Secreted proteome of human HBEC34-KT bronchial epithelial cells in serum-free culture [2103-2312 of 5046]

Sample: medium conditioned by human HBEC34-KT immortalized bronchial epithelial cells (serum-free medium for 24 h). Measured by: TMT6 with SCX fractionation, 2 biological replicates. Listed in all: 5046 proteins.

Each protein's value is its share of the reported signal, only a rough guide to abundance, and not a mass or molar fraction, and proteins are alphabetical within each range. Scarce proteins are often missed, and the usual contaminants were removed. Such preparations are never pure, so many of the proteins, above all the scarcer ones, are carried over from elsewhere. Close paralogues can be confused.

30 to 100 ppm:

| gene | name | usual location |
| --- | --- | --- |
| ABHD11 | sn-1-specific diacylglycerol lipase ABHD11 | mitochondrion |
| ACADSB | Short/branched chain specific acyl-CoA dehydrogenase, mitochondrial | mitochondrion |
| ADAMTSL1 | ADAMTS-like protein 1 | secreted and extracellular space |
| ADI1 | Acireductone dioxygenase | cytoplasm and nucleus |
| AIMP2 | Aminoacyl tRNA synthase complex-interacting multifunctional protein 2 | cytoplasm and cytosol |
| ALDH1A3 | Retinaldehyde dehydrogenase 3 | cytoplasm |
| ALDH4A1 | Delta-1-pyrroline-5-carboxylate dehydrogenase, mitochondrial | mitochondrion |
| ALDH5A1 | Succinate-semialdehyde dehydrogenase, mitochondrial | mitochondrion |
| ALDH6A1 | Methylmalonate-semialdehyde/malonate-semialdehyde dehydrogenase [acylating], mitochondrial | mitochondrion |
| AMPD3 | AMP deaminase 3 |  |
| ANKHD1 | Ankyrin repeat and KH domain-containing protein 1 | cytoplasm |
| ANXA11 | Annexin A11 | cytoplasm and melanosome |
| AP2A2 | AP-2 complex subunit alpha-2 | cell membrane and membrane |
| ARFGAP2 | ADP-ribosylation factor GTPase-activating protein 2 | cytoplasm and Golgi |
| ARGLU1 | Arginine and glutamate-rich protein 1 | nucleus and chromosome |
| ARL3 | ADP-ribosylation factor-like protein 3 | Golgi and cytoplasm |
| ATF1 | Cyclic AMP-dependent transcription factor ATF-1 | nucleus |
| ATL3 | Atlastin-3 | endoplasmic reticulum |
| ATP5F1D | ATP synthase F(1) complex subunit delta, mitochondrial | mitochondrion |
| ATP6V0A1 | V-type proton ATPase 116 kDa subunit a 1 | cytoplasmic vesicle and clathrin-coated vesicle membrane |
| ATP6V1G1 | V-type proton ATPase subunit G 1 | apical cell membrane |
| BAG2 | BAG family molecular chaperone regulator 2 |  |
| BAG6 | Large proline-rich protein BAG6 | cytoplasm and cytosol |
| BCAS2 | Pre-mRNA-splicing factor SPF27 | nucleus and nucleolus |
| BIRC6 | Dual E2 ubiquitin-conjugating enzyme/E3 ubiquitin-protein ligase BIRC6 | Golgi and endosome |
| BRAP | BRCA1-associated protein | cytoplasm |
| BRCC3 | Lys-63-specific deubiquitinase BRCC36 | nucleus and cytoplasm |
| CADPS | Calcium-dependent secretion activator 1 | synapse and cytoplasmic vesicle |
| CAMK2G | Calcium/calmodulin-dependent protein kinase type II subunit gamma | sarcoplasmic reticulum membrane |
| CAMSAP1 | Calmodulin-regulated spectrin-associated protein 1 | cytoplasm and cytoskeleton |
| CD46 | Membrane cofactor protein | cytoplasmic vesicle and secretory vesicle |
| CDC42BPB | Serine/threonine-protein kinase MRCK beta | cytoplasm and cell membrane |
| CDK11B | Cyclin-dependent kinase 11B | cytoplasm and nucleus |
| CELF1 | CUGBP Elav-like family member 1 | nucleus and cytoplasm |
| CETN2 | Centrin-2 | cytoplasm and cytoskeleton |
| CFL2 | Cofilin-2 | nucleus and cytoplasm |
| CHCHD3 | MICOS complex subunit MIC19 | mitochondrion and cytoplasm |
| CHERP | Calcium homeostasis endoplasmic reticulum protein | cytoplasm and perinuclear region |
| CHMP5 | Charged multivesicular body protein 5 | cytoplasm and cytosol |
| CHST14 | Carbohydrate sulfotransferase 14 | Golgi |
| CLEC11A | C-type lectin domain family 11 member A | cytoplasm and secreted |
| COG4 | Conserved oligomeric Golgi complex subunit 4 | cytoplasm and cytosol |
| COL4A1 | Collagen alpha-1(IV) chain | secreted and extracellular space |
| COPG2 | Coatomer subunit gamma-2 | cytoplasm and cytosol |
| CPSF2 | Cleavage and polyadenylation specificity factor subunit 2 | nucleus |
| CPSF7 | Cleavage and polyadenylation specificity factor subunit 7 | nucleus and cytoplasm |
| CTBS | Di-N-acetylchitobiase | lysosome |
| CYB5R1 | NADH-cytochrome b5 reductase 1 | membrane |
| DAXX | Death domain-associated protein 6 | cytoplasm and nucleus |
| DCPS | m7GpppX diphosphatase | cytoplasm and nucleus |
| DDX39A | ATP-dependent RNA helicase DDX39A | nucleus and cytoplasm |
| DHX36 | ATP-dependent DNA/RNA helicase DHX36 | nucleus and cytoplasm |
| DIABLO | Diablo IAP-binding mitochondrial protein | mitochondrion and cytoplasm |
| DICER1 | Endoribonuclease Dicer | cytoplasm and perinuclear region |
| DNAJC13 | DnaJ homolog subfamily C member 13 | early endosome and early endosome membrane |
| DOCK9 | Dedicator of cytokinesis protein 9 | endomembrane system |
| EDC4 | Enhancer of mRNA-decapping protein 4 | cytoplasm and p-body |
| EFL1 | Elongation factor-like GTPase 1 |  |
| EHBP1 | EH domain-binding protein 1 | cytoplasm and membrane |
| EIF3F | Eukaryotic translation initiation factor 3 subunit F | cytoplasm |
| EIF3K | Eukaryotic translation initiation factor 3 subunit K | nucleus and cytoplasm |
| EIF3M | Eukaryotic translation initiation factor 3 subunit M | cytoplasm |
| EIF4EBP1 | Eukaryotic translation initiation factor 4E-binding protein 1 | cytoplasm and nucleus |
| ELAVL1 | ELAV-like protein 1 | cytoplasm and nucleus |
| ELP2 | Elongator complex protein 2 | cytoplasm and nucleus |
| EMC1 | ER membrane protein complex subunit 1 | endoplasmic reticulum |
| ENPP2 | Autotaxin | secreted |
| ERI3 | ERI1 exoribonuclease 3 |  |
| ETNK1 | Ethanolamine kinase 1 | cytoplasm |
| EXOC5 | Exocyst complex component 5 | cytoplasm and midbody |
| EXOC7 | Exocyst complex component 7 | cytoplasm and cytosol |
| EXOSC6 | Exosome complex component MTR3 | cytoplasm and nucleus |
| FAM98B | Protein FAM98B | nucleus and cytoplasm |
| FRG1 | Protein FRG1 | nucleus and cajal body |
| GALNT1 | Polypeptide N-acetylgalactosaminyltransferase 1 | Golgi and secreted |
| GATAD2B | Transcriptional repressor p66-beta | nucleus and chromosome |
| GCLM | Glutamate--cysteine ligase regulatory subunit |  |
| GDF15 | Growth/differentiation factor 15 | secreted |
| GMPPB | Mannose-1-phosphate guanylyltransferase catalytic subunit beta | cytoplasm |
| GNAI3 | Guanine nucleotide-binding protein G(i) subunit alpha-3 | cytoplasm and cell membrane |
| GPC4 | Glypican-4 | cell membrane and secreted |
| GPX4 | Phospholipid hydroperoxide glutathione peroxidase GPX4 | mitochondrion and cytoplasm |
| GRK2 | Beta-adrenergic receptor kinase 1 | cytoplasm and cell membrane |
| GSK3A | Glycogen synthase kinase-3 alpha |  |
| HEBP1 | Heme-binding protein 1 | cytoplasm |
| HLCS | Biotin--protein ligase | cytoplasm and mitochondrion |
| HMCES | Abasic site processing protein HMCES | chromosome |
| HMGN1 | Non-histone chromosomal protein HMG-14 | nucleus and cytoplasm |
| HNRNPLL | Heterogeneous nuclear ribonucleoprotein L-like |  |
| HOOK3 | Protein Hook homolog 3 | cytoplasm and cytoskeleton |
| HSDL1 | Inactive hydroxysteroid dehydrogenase-like protein 1 | mitochondrion |
| IFT25 | Intraflagellar transport protein 25 homolog | cell projection and cilium |
| ILKAP | Integrin-linked kinase-associated serine/threonine phosphatase 2C | cytoplasm |
| IRF2BPL | Probable E3 ubiquitin-protein ligase IRF2BPL | nucleus |
| ITGB4 | Integrin beta-4 | cell membrane and cell junction |
| IVD | Isovaleryl-CoA dehydrogenase, mitochondrial | mitochondrion |
| KCTD12 | BTB/POZ domain-containing protein KCTD12 | presynaptic cell membrane and postsynaptic cell membrane |
| KPNA1 | Importin subunit alpha-5 | cytoplasm and nucleus |
| LIG1 | DNA ligase 1 | nucleus |
| LYPLAL1 | Lysophospholipase-like protein 1 | cytoplasm and cytosol |
| MAD2L1 | Mitotic spindle assembly checkpoint protein MAD2A | nucleus and chromosome |
| MAMDC2 | MAM domain-containing protein 2 | secreted and extracellular space |
| MAP1S | Microtubule-associated protein 1S | nucleus and cytoplasm |
| MAP2K1 | Dual specificity mitogen-activated protein kinase kinase 1 | cytoplasm and cytoskeleton |
| MAP4K4 | Mitogen-activated protein kinase kinase kinase kinase 4 | cytoplasm |
| MAP7D1 | MAP7 domain-containing protein 1 | cytoplasm and cytoskeleton |
| MICALL1 | MICAL-like protein 1 | recycling endosome membrane and late endosome membrane |
| MOB4 | MOB-like protein phocein | cytoplasm and perinuclear region |
| MPRIP | Myosin phosphatase Rho-interacting protein | cytoplasm and cytoskeleton |
| MRPL45 | Large ribosomal subunit protein mL45 | mitochondrion |
| MRPL58 | Large ribosomal subunit protein mL62 | mitochondrion |
| MTCL1 | Microtubule cross-linking factor 1 | lateral cell membrane and apical cell membrane |
| MVD | Diphosphomevalonate decarboxylase | cytoplasm |
| NAGK | N-acetyl-D-glucosamine kinase |  |
| NDUFA10 | NADH dehydrogenase [ubiquinone] 1 alpha subcomplex subunit 10, mitochondrial | mitochondrion |
| NDUFA4 | Cytochrome c oxidase subunit NDUFA4 | mitochondrion |
| NDUFV3 | NADH dehydrogenase [ubiquinone] flavoprotein 3, mitochondrial | mitochondrion |
| NEBL | Nebulette | cytoplasm |
| NECTIN2 | Nectin-2 | cell membrane |
| NELFB | Negative elongation factor B | nucleus |
| NIBAN1 | Protein Niban 1 | cytoplasm and membrane |
| NMD3 | 60S ribosomal export protein NMD3 | cytoplasm and nucleus |
| NOVA1 | RNA-binding protein Nova-1 | nucleus |
| NUDT21 | Cleavage and polyadenylation specificity factor subunit 5 | nucleus and cytoplasm |
| NUP210 | Nuclear pore membrane glycoprotein 210 | nucleus and nuclear pore complex |
| OBSL1 | Obscurin-like protein 1 | cytoplasm and cytoskeleton |
| OLFM1 | Noelin | secreted and synapse |
| OSBPL1A | Oxysterol-binding protein-related protein 1 | late endosome |
| OSBPL8 | Oxysterol-binding protein-related protein 8 | endoplasmic reticulum and nucleus |
| OSTF1 | Osteoclast-stimulating factor 1 | cytoplasm |
| PARD3 | Partitioning defective 3 homolog | cytoplasm and endomembrane system |
| PDCD5 | Programmed cell death protein 5 |  |
| PDCD6 | Programmed cell death protein 6 | endoplasmic reticulum and cytoplasmic vesicle |
| PDHX | Pyruvate dehydrogenase protein X component, mitochondrial | mitochondrion |
| PDLIM7 | PDZ and LIM domain protein 7 | cytoplasm and cytoskeleton |
| PGM2L1 | Glucose 1,6-bisphosphate synthase | cytoplasm and cytosol |
| PHYHIPL | Phytanoyl-CoA hydroxylase-interacting protein-like |  |
| PLRG1 | Pleiotropic regulator 1 | nucleus |
| PML | Protein PML | nucleus and nucleoplasm |
| PNN | Pinin | nucleus and cell junction |
| POFUT1 | GDP-fucose protein O-fucosyltransferase 1 | endoplasmic reticulum |
| POLD1 | DNA polymerase delta catalytic subunit | nucleus |
| POP1 | Ribonucleases P/MRP protein subunit POP1 | nucleus and nucleolus |
| PPIG | Peptidyl-prolyl cis-trans isomerase G | nucleus |
| PPM1F | Protein phosphatase 1F |  |
| PPP1R2 | Protein phosphatase inhibitor 2 |  |
| PPP4R3A | Serine/threonine-protein phosphatase 4 regulatory subunit 3A | cytoplasm and cytoskeleton |
| PRKACA | cAMP-dependent protein kinase catalytic subunit alpha | cytoplasm and cell membrane |
| PRKAR1A | cAMP-dependent protein kinase type I-alpha regulatory subunit | cell membrane |
| PROS1 | Vitamin K-dependent protein S | secreted |
| PRPF31 | U4/U6 small nuclear ribonucleoprotein Prp31 | nucleus and cajal body |
| PRPF4 | U4/U6 small nuclear ribonucleoprotein Prp4 | nucleus |
| PRPH | Peripherin | cytoplasm and cytoskeleton |
| PTK2 | Focal adhesion kinase 1 | cell junction and focal adhesion |
| QRICH1 | Transcriptional regulator QRICH1 | nucleus and cytoplasm |
| RAB3IP | Rab-3A-interacting protein | cytoplasm and nucleus |
| RAD23A | UV excision repair protein RAD23 homolog A | nucleus |
| RBBP7 | Histone-binding protein RBBP7 | nucleus |
| RCC1 | Regulator of chromosome condensation | nucleus and chromosome |
| RFC5 | Replication factor C subunit 5 | nucleus |
| RGMB | Repulsive guidance molecule B | cell membrane and membrane raft |
| RING1 | E3 ubiquitin-protein ligase RING1 | nucleus |
| RP2 | Protein XRP2 | cell membrane and cell projection |
| RPA2 | Replication protein A 32 kDa subunit | nucleus and pml body |
| RPL23 | Large ribosomal subunit protein uL14 | cytoplasm |
| RPS23 | Small ribosomal subunit protein uS12 | cytoplasm and cytosol |
| RRM2 | Ribonucleoside-diphosphate reductase subunit M2 | cytoplasm and nucleus |
| RTF1 | RNA polymerase-associated protein RTF1 homolog | nucleus and nucleoplasm |
| SAR1A | Small COPII coat GTPase SAR1A | endoplasmic reticulum and Golgi |
| SCARB2 | Lysosome membrane protein 2 | lysosome |
| SEC63 | Translocation protein SEC63 homolog | endoplasmic reticulum |
| SEH1L | Nucleoporin SEH1 | chromosome and centromere |
| SEPTIN10 | Septin-10 | cytoplasm and cytoskeleton |
| SETD3 | Actin-histidine N-methyltransferase | cytoplasm and nucleus |
| SLC4A1AP | Kanadaptin | nucleus and cytoplasm |
| SMC5 | Structural maintenance of chromosomes protein 5 | nucleus and chromosome |
| SNRNP40 | U5 small nuclear ribonucleoprotein 40 kDa protein | nucleus |
| SNRPD2 | Small nuclear ribonucleoprotein Sm D2 | cytoplasm and cytosol |
| SPIN1 | Spindlin-1 | nucleus and nucleolus |
| SQOR | Sulfide:quinone oxidoreductase, mitochondrial | mitochondrion |
| STMN2 | Stathmin-2 | cytoplasm and perinuclear region |
| STRN | Striatin | cytoplasm and membrane |
| STXBP3 | Syntaxin-binding protein 3 | cytoplasm and cytosol |
| SUMO1 | Small ubiquitin-related modifier 1 | nucleus and cytoplasm |
| TBC1D4 | TBC1 domain family member 4 | cytoplasm |
| TBC1D5 | TBC1 domain family member 5 | endosome membrane and cytoplasmic vesicle |
| TBCC | Tubulin-specific chaperone C | cytoplasm |
| TIMM50 | Mitochondrial import inner membrane translocase subunit TIM50 | mitochondrion and nucleus |
| TM9SF4 | Transmembrane 9 superfamily member 4 | membrane and Golgi |
| TMED2 | Transmembrane emp24 domain-containing protein 2 | cytoplasmic vesicle membrane and cytoplasmic vesicle |
| TNPO3 | Transportin-3 | nucleus and cytoplasm |
| TOLLIP | Toll-interacting protein | cytoplasm and endosome |
| TPD52 | Tumor protein D52 |  |
| TRA2B | Transformer-2 protein homolog beta | nucleus |
| TRIM25 | E3 ubiquitin/ISG15 ligase TRIM25 | cytoplasm and stress granule |
| TRIO | Triple functional domain protein | cytoplasm and cell projection |
| TRNT1 | CCA tRNA nucleotidyltransferase 1, mitochondrial | mitochondrion and cytoplasm |
| TSR1 | Pre-rRNA-processing protein TSR1 homolog | nucleus and nucleolus |
| TUBGCP2 | Gamma-tubulin complex component 2 | cytoplasm and cytoskeleton |
| UBE2G1 | Ubiquitin-conjugating enzyme E2 G1 |  |
| UBE2R2 | Ubiquitin-conjugating enzyme E2 R2 |  |
| UBR5 | E3 ubiquitin-protein ligase UBR5 | nucleus and cytoplasm |
| UBXN7 | UBX domain-containing protein 7 | nucleus |
| UFC1 | Ubiquitin-fold modifier-conjugating enzyme 1 |  |
| USP11 | Ubiquitin carboxyl-terminal hydrolase 11 | nucleus and cytoplasm |
| UXS1 | UDP-glucuronic acid decarboxylase 1 | Golgi |
| VAMP7 | Vesicle-associated membrane protein 7 | cytoplasmic vesicle and secretory vesicle membrane |
| WDR48 | WD repeat-containing protein 48 | nucleus and cytoplasm |
| YBX1 | Y-box-binding protein 1 | cytoplasm and nucleus |
| ZC2HC1A | Zinc finger C2HC domain-containing protein 1A |  |